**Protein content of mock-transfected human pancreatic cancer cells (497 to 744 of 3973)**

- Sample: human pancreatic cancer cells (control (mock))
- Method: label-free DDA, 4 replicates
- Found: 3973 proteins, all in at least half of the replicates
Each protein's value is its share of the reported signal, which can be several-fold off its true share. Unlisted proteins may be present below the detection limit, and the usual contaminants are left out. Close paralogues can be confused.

RNA-binding protein 25 (RBM25): 0.034%; U3 small nucleolar RNA-associated protein NOL7 (NOL7): 0.034%; Reticulocalbin-1 (RCN1): 0.034%; Multifunctional protein CAD (CAD): 0.034%; SUMO-conjugating enzyme UBC9 (UBE2I): 0.034%; Large ribosomal subunit protein uL15 (RPL27A): 0.034%; SUN domain-containing protein 1 (SUN1): 0.034%; Tight junction protein 1 (TJP1): 0.034%; Parafibromin (CDC73): 0.034%; Mitochondrial adenyl nucleotide antiporter SLC25A24 (SLC25A24): 0.034%; Endoplasmic reticulum transmembrane helix translocase (ATP13A1): 0.034%; Heterogeneous nuclear ribonucleoprotein U-like protein 2 (HNRNPUL2): 0.034%; Large ribosomal subunit protein eL22 (RPL22): 0.034%; Serine/arginine-rich splicing factor 3 (SRSF3): 0.034%; Beta-hexosaminidase subunit beta (HEXB): 0.034%; Parkinson disease protein 7 (PARK7): 0.034%; Alanine--tRNA ligase, cytoplasmic (AARS1): 0.033%; Flotillin-1 (FLOT1): 0.033%; Nuclear pore complex protein Nup133 (NUP133): 0.033%; Mitochondrial import receptor subunit TOM70 (TOMM70): 0.033%; Small ribosomal subunit protein RACK1 (RACK1): 0.033%; RNA-splicing ligase RtcB homolog (RTCB): 0.033%; Signal recognition particle subunit SRP68 (SRP68): 0.033%; Far upstream element-binding protein 1 (FUBP1): 0.033%; Dynamin-like GTPase OPA1, mitochondrial (OPA1): 0.033%; Structural maintenance of chromosomes protein 4 (SMC4): 0.033%; Mitochondrial dicarboxylate carrier (SLC25A10): 0.033%.
DnaJ homolog subfamily B member 11 (DNAJB11): 0.033%; Putative histone H2B type 2-C (H2BC20P): 0.032%; Retinol dehydrogenase 10 (RDH10): 0.032%; Vesicle-trafficking protein SEC22b (SEC22B): 0.032%; Periodic tryptophan protein 2 homolog (PWP2): 0.032%; mRNA turnover protein 4 homolog (MRTO4): 0.032%; 3'(2'),5'-bisphosphate nucleotidase 1 (BPNT1): 0.032%; Succinate--CoA ligase [ADP/GDP-forming] subunit alpha, mitochondrial (SUCLG1): 0.032%; NADH dehydrogenase [ubiquinone] flavoprotein 1, mitochondrial (NDUFV1): 0.032%; Inner nuclear membrane protein Man1 (LEMD3): 0.032%; Large ribosomal subunit protein eL33 (RPL35A): 0.032%; Tyrosine--tRNA ligase, cytoplasmic (YARS1): 0.032%; Large ribosomal subunit protein eL14 (RPL14): 0.032%; DNA replication licensing factor MCM5 (MCM5): 0.032%; ATP-dependent RNA helicase DHX30 (DHX30): 0.032%; Reticulon-4 (RTN4): 0.031%; RNA-binding protein with serine-rich domain 1 (RNPS1): 0.031%; Transcription factor A, mitochondrial (TFAM): 0.031%; Enhancer of mRNA-decapping protein 4 (EDC4): 0.031%; Methylcrotonoyl-CoA carboxylase subunit alpha, mitochondrial (MCCC1): 0.031%; Poly(rC)-binding protein 1 (PCBP1): 0.031%; Small ribosomal subunit protein uS10 (RPS20): 0.031%; ATP-dependent RNA helicase DDX1 (DDX1): 0.031%; Large ribosomal subunit protein mL45 (MRPL45): 0.031%; Inhibitor of nuclear factor kappa-B kinase-interacting protein (IKBIP): 0.031%; Protein NipSnap homolog 1 (NIPSNAP1): 0.031%; Beta-galactosidase (GLB1): 0.031%.
Prolyl 3-hydroxylase 1 (P3H1): 0.031%; WD repeat-containing protein 1 (WDR1): 0.031%; Non-selective voltage-gated ion channel VDAC3 (VDAC3): 0.031%; Aspartate--tRNA ligase, cytoplasmic (DARS1): 0.031%; Aspartate aminotransferase, cytoplasmic (GOT1): 0.031%; Small ribosomal subunit protein eS7 (RPS7): 0.031%; Small ribosomal subunit protein mS27 (MRPS27): 0.031%; RNA cytosine C(5)-methyltransferase NSUN2 (NSUN2): 0.031%; DNA-directed RNA polymerase II subunit RPB2 (POLR2B): 0.031%; Small ribosomal subunit protein mS22 (MRPS22): 0.031%; RNA-binding protein Raly (RALY): 0.031%; Sterol-4-alpha-carboxylate 3-dehydrogenase, decarboxylating (NSDHL): 0.031%; Midasin (MDN1): 0.031%; Calumenin (CALU): 0.031%; TP53-binding protein 1 (TP53BP1): 0.03%; Epidermal growth factor receptor (EGFR): 0.03%; Leucine--tRNA ligase, mitochondrial (LARS2): 0.03%; U3 small nucleolar RNA-associated protein 4 homolog (UTP4): 0.03%; Protein TASOR (TASOR): 0.03%; Protein O-glucosyltransferase 3 (POGLUT3): 0.03%; Very-long-chain (3R)-3-hydroxyacyl-CoA dehydratase 3 (HACD3): 0.03%; Large ribosomal subunit protein uL16 (RPL10): 0.03%; Pogo transposable element with ZNF domain (POGZ): 0.03%; RNA-binding protein 15 (RBM15): 0.03%; Syntaxin-7 (STX7): 0.03%; Small subunit processome component 20 homolog (UTP20): 0.03%; Annexin A7 (ANXA7): 0.03%.
WD40 repeat-containing protein SMU1 (SMU1): 0.03%; Sterol carrier protein 2 (SCP2): 0.029%; OCIA domain-containing protein 1 (OCIAD1): 0.029%; Large ribosomal subunit protein eL20 (RPL18A): 0.029%; E3 SUMO-protein ligase RanBP2 (RANBP2): 0.029%; Bifunctional coenzyme A synthase (COASY): 0.029%; CD166 antigen (ALCAM): 0.029%; Isovaleryl-CoA dehydrogenase, mitochondrial (IVD): 0.029%; Peroxisomal acyl-coenzyme A oxidase 1 (ACOX1): 0.029%; BAG family molecular chaperone regulator 2 (BAG2): 0.029%; RNA-binding protein 8A (RBM8A): 0.029%; Exosome complex component 10 (EXOSC10): 0.029%; Heme oxygenase 2 (HMOX2): 0.029%; Exosome RNA helicase MTR4 (MTREX): 0.029%; Ubiquitin carboxyl-terminal hydrolase 7 (USP7): 0.029%; ATP-dependent clpX-like chaperone, mitochondrial (CLPX): 0.029%; Small ribosomal subunit protein eS10 (RPS10): 0.029%; Leucyl-cystinyl aminopeptidase (LNPEP): 0.029%; NHP2-like protein 1 (SNU13): 0.029%; Signal recognition particle subunit SRP54 (SRP54): 0.029%; Long-chain-fatty-acid--CoA ligase 1 (ACSL1): 0.029%; Large ribosomal subunit protein eL19 (RPL19): 0.029%; Heterogeneous nuclear ribonucleoprotein F (HNRNPF): 0.028%; RRP12-like protein (RRP12): 0.028%; Cell division cycle 5-like protein (CDC5L): 0.028%; Transmembrane protein 214 (TMEM214): 0.028%; Lysosomal alpha-mannosidase (MAN2B1): 0.028%.
Proteasome subunit alpha type-4 (PSMA4): 0.028%; Chromobox protein homolog 5 (CBX5): 0.028%; Splicing factor 3A subunit 3 (SF3A3): 0.028%; NADH dehydrogenase [ubiquinone] 1 alpha subcomplex subunit 6 (NDUFA6): 0.028%; DNA mismatch repair protein Msh6 (MSH6): 0.028%; Small ribosomal subunit protein mS23 (MRPS23): 0.028%; Ras suppressor protein 1 (RSU1): 0.028%; CAAX prenyl protease 1 homolog (ZMPSTE24): 0.028%; Procollagen galactosyltransferase 1 (COLGALT1): 0.028%; Prolow-density lipoprotein receptor-related protein 1 (LRP1): 0.028%; Src substrate cortactin (CTTN): 0.028%; WD repeat-containing protein 3 (WDR3): 0.028%; Rho GTPase-activating protein 4 (ARHGAP4): 0.028%; Chromobox protein homolog 3 (CBX3): 0.028%; Acylglycerol kinase, mitochondrial (AGK): 0.028%; DnaJ homolog subfamily C member 11 (DNAJC11): 0.028%; Activity-dependent neuroprotector homeobox protein (ADNP): 0.028%; ATP synthase F(0) complex subunit g, mitochondrial (ATP5MG): 0.028%; Host cell factor 1 (HCFC1): 0.028%; Ras-related protein Rab-1B (RAB1B): 0.027%; Alpha-2-macroglobulin receptor-associated protein (LRPAP1): 0.027%; Hydroxysteroid dehydrogenase-like protein 2 (HSDL2): 0.027%; Very-long-chain 3-oxoacyl-CoA reductase (HSD17B12): 0.027%; pre-rRNA 2'-O-ribose RNA methyltransferase FTSJ3 (FTSJ3): 0.027%; Signal peptidase complex subunit 2 (SPCS2): 0.027%; DNA-directed RNA polymerase II subunit RPB1 (POLR2A): 0.027%; Putative glutamine amidotransferase-like class 1 domain-containing protein 3B, mitochondrial (GATD3B): 0.027%.
Deoxynucleotidyltransferase terminal-interacting protein 2 (DNTTIP2): 0.027%; Lysosome-associated membrane glycoprotein 1 (LAMP1): 0.027%; DNA repair protein RAD50 (RAD50): 0.027%; Microtubule-associated protein 4 (MAP4): 0.027%; Aspartyl/asparaginyl beta-hydroxylase (ASPH): 0.027%; Glutathione reductase, mitochondrial (GSR): 0.027%; Nucleoporin p54 (NUP54): 0.027%; Glycogen debranching enzyme (AGL): 0.027%; Large ribosomal subunit protein mL38 (MRPL38): 0.027%; CLIP-associating protein 2 (CLASP2): 0.027%; GrpE protein homolog 1, mitochondrial (GRPEL1): 0.027%; Small ribosomal subunit protein mS34 (MRPS34): 0.027%; Elongation factor G, mitochondrial (GFM1): 0.027%; Pescadillo homolog (PES1): 0.027%; Acyl-coenzyme A synthetase ACSM3, mitochondrial (ACSM3): 0.027%; C-Jun-amino-terminal kinase-interacting protein 4 (SPAG9): 0.027%; Filamin-B (FLNB): 0.027%; Large ribosomal subunit protein eL36 (RPL36): 0.027%; Cytochrome c1, heme protein, mitochondrial (CYC1): 0.027%; Small nuclear ribonucleoprotein E (SNRPE): 0.026%; 2-oxoglutarate dehydrogenase complex component E1 (OGDH): 0.026%; Lamina-associated polypeptide 2, isoform alpha (TMPO): 0.026%; Large ribosomal subunit protein uL6 (RPL9): 0.026%; Large ribosomal subunit protein uL16m (MRPL16): 0.026%; Small ribosomal subunit protein uS7 (RPS5): 0.026%; Nicastrin (NCSTN): 0.026%; Eukaryotic translation initiation factor 4 gamma 1 (EIF4G1): 0.026%.
Malonyl-CoA-acyl carrier protein transacylase, mitochondrial (MCAT): 0.026%; Coatomer subunit alpha (COPA): 0.026%; 14-3-3 protein zeta/delta (YWHAZ): 0.026%; Cytochrome b-c1 complex subunit 7 (UQCRB): 0.026%; Replication factor C subunit 4 (RFC4): 0.026%; ADP/ATP translocase 2 (SLC25A5): 0.026%; Enoyl-CoA delta isomerase 1, mitochondrial (ECI1): 0.026%; Membrane-associated progesterone receptor component 1 (PGRMC1): 0.026%; Far upstream element-binding protein 2 (KHSRP): 0.026%; Chromobox protein homolog 8 (CBX8): 0.026%; Ras-related protein Rab-21 (RAB21): 0.026%; U3 small nucleolar ribonucleoprotein protein IMP4 (IMP4): 0.026%; High mobility group protein B1 (HMGB1): 0.026%; Eukaryotic translation initiation factor 3 subunit D (EIF3D): 0.026%; Vacuolar protein sorting-associated protein 16 homolog (VPS16): 0.026%; Cytochrome c oxidase subunit 6C (COX6C): 0.025%; Transport and Golgi organization protein 1 homolog (MIA3): 0.025%; Tubulin-specific chaperone D (TBCD): 0.025%; 26S proteasome regulatory subunit 7 (PSMC2): 0.025%; 5'-3' exoribonuclease 2 (XRN2): 0.025%; Mitochondrial import inner membrane translocase subunit TIM50 (TIMM50): 0.025%; Dihydroorotate dehydrogenase (quinone), mitochondrial (DHODH): 0.025%; Tryptophan--tRNA ligase, mitochondrial (WARS2): 0.025%; Nucleolar complex protein 2 homolog (NOC2L): 0.025%; Bifunctional purine biosynthesis protein ATIC (ATIC): 0.025%; Tricarboxylate transport protein, mitochondrial (SLC25A1): 0.025%; Proteasome subunit alpha type-3 (PSMA3): 0.025%.
Protein transport protein Sec23A (SEC23A): 0.025%; Quinone oxidoreductase (CRYZ): 0.025%; Rho-associated protein kinase 2 (ROCK2): 0.025%; C-1-tetrahydrofolate synthase, cytoplasmic (MTHFD1): 0.025%; Polymerase delta-interacting protein 2 (POLDIP2): 0.025%; Dolichyl-diphosphooligosaccharide--protein glycosyltransferase subunit STT3B (STT3B): 0.025%; Kinectin (KTN1): 0.025%; Poly(U)-binding-splicing factor PUF60 (PUF60): 0.025%; Vesicle transport protein SEC20 (BNIP1): 0.024%; Ras-related protein Rab-10 (RAB10): 0.024%; ELAV-like protein 1 (ELAVL1): 0.024%; Gelsolin (GSN): 0.024%; Heterogeneous nuclear ribonucleoprotein U-like protein 1 (HNRNPUL1): 0.024%; Shootin-1 (SHTN1): 0.024%; U3 small nucleolar RNA-associated protein 18 homolog (UTP18): 0.024%; Glucose-6-phosphate isomerase (GPI): 0.024%; Prolyl 4-hydroxylase subunit alpha-2 (P4HA2): 0.024%; Proteasome subunit alpha type-1 (PSMA1): 0.024%; Vacuolar protein sorting-associated protein 4B (VPS4B): 0.024%; Retinol dehydrogenase 11 (RDH11): 0.024%; Phosphatidylinositol-3-phosphatase SAC1 (SACM1L): 0.024%; Hsc70-interacting protein (ST13): 0.024%; Nuclear pore complex protein Nup50 (NUP50): 0.024%; Contactin-associated protein 1 (CNTNAP1): 0.024%; Septin-9 (SEPTIN9): 0.024%; Large ribosomal subunit protein uL5 (RPL11): 0.024%; Haloacid dehalogenase-like hydrolase domain-containing 5 (HDHD5): 0.024%.
6-phosphogluconate dehydrogenase, decarboxylating (PGD): 0.024%; Sister chromatid cohesion protein PDS5 homolog A (PDS5A): 0.024%; Far upstream element-binding protein 3 (FUBP3): 0.024%; Nucleoside diphosphate kinase, mitochondrial (NME4): 0.024%; Heterogeneous nuclear ribonucleoprotein H3 (HNRNPH3): 0.024%; 3-hydroxyisobutyryl-CoA hydrolase, mitochondrial (HIBCH): 0.024%; NAD(P)H dehydrogenase [quinone] 1 (NQO1): 0.024%; Small ribosomal subunit protein mS29 (DAP3): 0.024%; Ribosome-binding protein 1 (RRBP1): 0.024%; Nucleolar complex protein 3 homolog (NOC3L): 0.024%; AP-2 complex subunit mu (AP2M1): 0.024%; Erlin-2 (ERLIN2): 0.024%; NADH dehydrogenase [ubiquinone] 1 alpha subcomplex subunit 13 (NDUFA13): 0.024%; GMP synthase [glutamine-hydrolyzing] (GMPS): 0.024%; Eukaryotic translation initiation factor 3 subunit A (EIF3A): 0.024%; DNA repair nuclease/redox regulator APEX1 (APEX1): 0.024%; Large ribosomal subunit protein bL19m (MRPL19): 0.024%; Branched-chain-amino-acid aminotransferase, mitochondrial (BCAT2): 0.023%; Protein transport protein Sec61 subunit alpha isoform 1 (SEC61A1): 0.023%; Voltage-dependent calcium channel subunit alpha-2/delta-1 (CACNA2D1): 0.023%; H(+)/Cl(-) exchange transporter 6 (CLCN6): 0.023%; Large ribosomal subunit protein eL30 (RPL30): 0.023%; Malectin (MLEC): 0.023%; Metastasis-associated protein MTA2 (MTA2): 0.023%; NADH dehydrogenase [ubiquinone] 1 beta subcomplex subunit 10 (NDUFB10): 0.023%; U3 small nucleolar ribonucleoprotein protein MPP10 (MPHOSPH10): 0.023%; Pseudouridylate synthase 1 homolog (PUS1): 0.023%.
Ribosomal RNA processing protein 1 homolog B (RRP1B): 0.023%; Large ribosomal subunit protein mL39 (MRPL39): 0.023%; Annexin A4 (ANXA4): 0.023%; Vesicle-associated membrane protein-associated protein A (VAPA): 0.023%; Nucleoside diphosphate kinase A (NME1): 0.023%.